Bacillus subtilis Ribosome-binding ATPase YchF (ychF)

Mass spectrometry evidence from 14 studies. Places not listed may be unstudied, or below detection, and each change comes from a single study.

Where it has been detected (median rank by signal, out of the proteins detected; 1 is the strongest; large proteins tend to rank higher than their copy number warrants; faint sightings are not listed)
pellicle biofilm | rank 270 of 2500 (1 study)
cultured cells | rank 230 of 1600 (9 studies, middle half 220 to 310)
spores | rank 270 of 1500 (2 studies, 220 to 320)
spores and germinating cells | rank 290 of 1500 (1 study)

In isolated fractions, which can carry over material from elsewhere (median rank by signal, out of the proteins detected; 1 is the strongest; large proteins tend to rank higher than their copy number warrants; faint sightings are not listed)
cultured cells, soluble fraction | rank 200 of 1700 (1 study)
cultured cells, cytosol | rank 220 of 1100 (1 study)

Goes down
3% ethanol (60 min) vs untreated, in stressosome deletion strain — Bacillus subtilis PY79 cells with clean deletion of rsbRA-rsbS and all other stressosome components — 1.6× (n=3)
60 min at 54 °C vs before heat shock, wild type — Bacillus subtilis cultures grown in LB medium at 37 °C — 2.3× (n=3)
transition phase vs late exponential phase, wild type — Bacillus subtilis 168 cells grown in LB — 1.8× (n=4)